# At4g16770 – 2-oxoglutarate (2OG) and Fe(II)-dependent oxygenase superfamily protein in Arabidopsis thaliana [AT4G16770]

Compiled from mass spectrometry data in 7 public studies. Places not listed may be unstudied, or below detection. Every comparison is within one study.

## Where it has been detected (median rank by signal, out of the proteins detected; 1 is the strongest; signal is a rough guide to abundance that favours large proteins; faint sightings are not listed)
cell suspension culture; #1900 of 4800 (1 study)
seedling; #3400 of 5600 (2 studies, 3300 to 3400)
root; #4100 of 7300 (2 studies, 3900 to 4300)

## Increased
Arabidopsis thaliana Col-0 plants | carbon starvation vs control with carbon | 2× (n=4)
Arabidopsis thaliana Col-0 plants | nitrogen starvation vs control with nitrogen | 2.1× (n=4)
Arabidopsis thaliana plants | nitrogen starvation vs control with nitrogen, in atg5 knockout | 1.6× (n=4)
Arabidopsis thaliana plants | nitrogen starvation vs control with nitrogen, in atg7 knockout | 2.3× (n=4)
Arabidopsis thaliana plants | nitrogen starvation vs control with nitrogen, in atg8 nine-gene mutant | 2.2× (n=4)

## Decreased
leaves of mature rosette of Arabidopsis thaliana | ciaf1-1 mutant vs wild type Col-0 | 1.3× (n=2)
whole seedlings of Arabidopsis thaliana Col-0 grown 3 days in the dark | 72 h white light vs 0 h (etiolated) | 1.6× (n=3)
whole seedlings of Arabidopsis thaliana Col-0 grown 3 days in the dark | 96 h white light vs 0 h (etiolated) | 1.6× (n=3)